== PA14_15870 Putative acetyltransferase, Pseudomonas aeruginosa ==

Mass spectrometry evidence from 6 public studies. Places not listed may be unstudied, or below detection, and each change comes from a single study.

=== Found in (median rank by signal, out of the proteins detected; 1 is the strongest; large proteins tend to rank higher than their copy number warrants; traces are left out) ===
- pellicle biofilm [#370 of 1800 (1 study)]
- cultured cells [#1200 of 2600 (6 studies, 700 to 1500)]

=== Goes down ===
- 10 µM calprotectin vs untreated, in Pseudomonas aeruginosa PA14 cells grown in metal-replete chemically defined medium: 2-fold (n=5)